== Adenosylhomocysteinase like 1 (AHCYL1) in Canis lupus ==

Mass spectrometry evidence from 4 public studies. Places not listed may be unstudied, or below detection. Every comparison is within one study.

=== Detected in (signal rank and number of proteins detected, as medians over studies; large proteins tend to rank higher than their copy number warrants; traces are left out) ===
  mammary tumor [no. 670 of 2000 (1 study)]
  endothelial colony-forming cells [no. 1400 of 7200 (1 study)]

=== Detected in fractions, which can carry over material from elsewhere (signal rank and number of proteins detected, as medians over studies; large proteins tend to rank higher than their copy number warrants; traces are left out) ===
  proximal colon, mucus [no. 310 of 3200 (1 study)]
  distal colon, mucus [no. 330 of 3600 (1 study)]
  cecum, mucus [no. 420 of 2700 (1 study)]
  duodenum, mucus [no. 540 of 3300 (1 study)]
  ileum, mucus [no. 560 of 3100 (1 study)]
  jejunum, mucus [no. 670 of 3500 (1 study)]

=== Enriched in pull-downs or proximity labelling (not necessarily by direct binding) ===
  claudin 1 pull-down vs GFP alone — anti-GFP pull-downs from MDCK-C7 cells expressing tagged human claudins or GFP — quantified only in Claudin 1 (n=4)